## Ddah2 (Putative hydrolase DDAH2) in Rattus norvegicus [Q6MG60]

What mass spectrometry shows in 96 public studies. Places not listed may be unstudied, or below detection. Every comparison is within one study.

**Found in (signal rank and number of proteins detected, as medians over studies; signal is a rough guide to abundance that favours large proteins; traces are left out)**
  trigeminal ganglion; no. 120 of 4800 (1 study)
  cerebellar white matter; no. 390 of 4900 (1 study)
  cochlea; no. 260 of 2000 (1 study)
  cortical neurons; no. 370 of 3300 (2 studies, 240 to 510)
  retina; no. 180 of 520 (2 studies, 150 to 200)
  lung; no. 680 of 5100 (3 studies, 670 to 690)
  ovary; no. 500 of 2400 (1 study)
  cerebellum molecular layer; no. 740 of 5100 (1 study)
  spinal cord; no. 780 of 5500 (4 studies, 560 to 1400)
  right atrium; no. 900 of 5700 (1 study)
  heart left ventricle; no. 690 of 3300 (4 studies, 380 to 1200)
  left atrium; no. 900 of 5600 (1 study)
  visual cortex; no. 530 of 1900 (1 study)
  left ventricle; no. 910 of 5400 (1 study)
  ependymal cells; no. 430 of 1100 (1 study)
  cerebral cortex; no. 810 of 3900 (1 study)
  neocortex; no. 770 of 3300 (1 study)
  right ventricle; no. 770 of 3200 (2 studies, 570 to 960)
  hippocampus; no. 890 of 4200 (10 studies, middle half 720 to 1000)
  primitive heart tube; no. 1300 of 7100 (1 study)
  cultured neuronal cells; no. 1300 of 6300 (1 study)
  heart primordium; no. 1400 of 7200 (1 study)
  brain; no. 920 of 3200 (9 studies, middle half 750 to 1000)
  PC12 cells; no. 980 of 3600 (3 studies, 510 to 1500)
  heart; no. 1100 of 4000 (11 studies, middle half 880 to 1300)
  oligodendrocyte precursor cells; no. 980 of 3400 (1 study)
  heart ventricle; no. 780 of 2100 (1 study)
  medial amygdala; no. 1200 of 4500 (1 study)
  bone marrow mesenchymal stromal cells; no. 1600 of 7300 (1 study)
  medial prefrontal cortex; no. 1200 of 4500 (1 study)
  kidney; no. 1200 of 4000 (6 studies, 900 to 1300)
  astrocytes; no. 1100 of 3700 (1 study)
  INS-1 832/13 cells; no. 1100 of 3200 (1 study)
  cardiomyocyte-neuron co-culture; no. 1000 of 2500 (1 study)
  nucleus accumbens; no. 1600 of 5900 (2 studies, 1300 to 1900)
  spleen; no. 1100 of 2600 (1 study)
  lateral septum; no. 1300 of 3800 (1 study)
  skeletal muscle; no. 1300 of 3400 (1 study)
  testis; no. 1300 of 3000 (4 studies, 970 to 1400)
  spinal dorsal horn; no. 950 of 1700 (1 study)
  cardiac fibroblasts; no. 1200 of 2800 (1 study)
  colon; no. 1000 of 1800 (1 study)
  cardiomyocytes; no. 1400 of 3500 (4 studies, 420 to 2700)
  urine; no. 1100 of 1900 (1 study)
  prostate; no. 1600 of 3900 (1 study)
  submandibular gland; no. 1700 of 4700 (1 study)
  INS-1E cells; no. 2100 of 6300 (2 studies, 770 to 3500)
  Sertoli cells; no. 1800 of 4400 (1 study)
  frontal cortex; no. 2100 of 5800 (2 studies, 2000 to 2200)
  atrial cardiomyocytes; no. 1800 of 4400 (1 study)
  neurointermediate lobe of pituitary; no. 2400 of 7400 (2 studies, 1400 to 3400)
  glomerulus; no. 2300 of 6200 (1 study)
  INS-1 cells; no. 2200 of 5000 (1 study)
  kidney tubules; no. 2600 of 5900 (1 study)
  thymus; no. 2300 of 3800 (1 study)
  liver; no. 2500 of 3900 (4 studies, 1900 to 4300)
  spermatocytes; no. 2600 of 4300 (1 study)

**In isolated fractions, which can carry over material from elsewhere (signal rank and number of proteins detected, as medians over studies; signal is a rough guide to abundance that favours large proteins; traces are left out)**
  cultured neuronal cells, culture medium; no. 370 of 2900 (1 study)
  prefrontal cortex, cytosol; no. 330 of 1200 (2 studies)
  PC12 cells, culture medium; no. 530 of 1900 (1 study)
  L6 myoblasts, membranes; no. 970 of 6200 (1 study)
  hippocampus, synaptoneurosomes; no. 810 of 3800 (1 study)
  cultured neurons, membranes; no. 640 of 2300 (1 study)
  INS-1E cells, cytoplasm; no. 1400 of 6800 (1 study)

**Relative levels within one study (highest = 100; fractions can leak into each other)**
  lung 100, brain 84, heart 54, kidney 52, down to liver 5
  lung 100, kidney 57, skeletal muscle 42, testis 41
  microvascular fragment spheroids 100, tumor cell spheroids 30, angiotumoroids 29
  fractions of INS-1E cells: cytoplasm 100, whole 33, membranes 3, nucleus 3

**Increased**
  rat PC12 cells (total cell lysate) | ATG5 knockout vs wild type | 1.5-fold (n=3)

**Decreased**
  angiotumoroids of primary rat breast tumor cells co-cultured with adipose-derived microvascular fragments in low-attachment culture vs spheroids of rat adipose-derived microvascular fragments grown in low-attachment culture | angiotumoroid (tumor cells plus microvascular fragments) vs microvascular fragment spheroid | 3.3-fold (n=4)
  membrane-enriched fraction of rat L6 myoblast cell line differentiated into myotubes | 1 day of differentiation vs undifferentiated myoblasts | 1.4-fold (n=3)
  membrane-enriched fraction of rat L6 myoblast cell line differentiated into myotubes | 7-day myotubes vs undifferentiated myoblasts | 2.1-fold (n=3)

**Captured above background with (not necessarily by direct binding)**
  anti-AKAP2 immunoprecipitations from primary rat cardiac fibroblasts | AKAP2 immunoprecipitation vs control IgG | quantified only in AKAP2 IP (n=3)

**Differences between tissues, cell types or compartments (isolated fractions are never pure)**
  Rattus norvegicus brain | synaptic vesicle fraction vs synaptosome fraction | 2.8-fold lower (n=3)
  Rattus norvegicus | brain vs liver | quantified only in brain (n=3)
  Rattus norvegicus | cardiac fibroblasts vs cardiomyocytes | 1.8-fold higher (n=3)
  femoral bone tissue of rats | defect callus with scaffold vs contralateral bone, non-diabetic rats, 21 days | 1.4-fold higher (n=4)
  Rattus norvegicus INS-1E cells | cytoplasm vs total lysate | 2.4-fold higher (n=3)
  Rattus norvegicus INS-1E cells | membrane fraction vs total lysate | 8.7-fold lower (n=3)
  Rattus norvegicus INS-1E cells | nucleus vs total lysate | 10-fold lower (n=3)
  Rattus norvegicus | kidney vs liver | quantified only in kidney (n=3)
  Rattus norvegicus | liver vs brain | 13-fold lower (n=8, technical repeats)
  Rattus norvegicus | lung vs kidney | 1.6-fold higher (n=4)
  Rattus norvegicus | skeletal muscle vs liver, both fresh frozen | 6-fold higher (n=4)
  Rattus norvegicus | skeletal muscle vs heart | 2.1-fold lower (n=8, technical repeats)
  Rattus norvegicus | testis vs liver, both fresh frozen | 9.7-fold higher (n=4)